== Bos taurus VWA2 – Uncharacterized protein [E1BH09] ==

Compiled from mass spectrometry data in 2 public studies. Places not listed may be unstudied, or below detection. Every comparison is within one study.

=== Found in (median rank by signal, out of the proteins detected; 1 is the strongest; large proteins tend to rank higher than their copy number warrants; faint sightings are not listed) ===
- anterior pituitary; #350 of 3800 (1 study)
- arcuate nucleus; #2700 of 4300 (1 study)

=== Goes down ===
- high plane of nutrition vs moderate plane of nutrition — anterior pituitary gland of 21-week-old Angus heifer calves — 1.9× (n=12)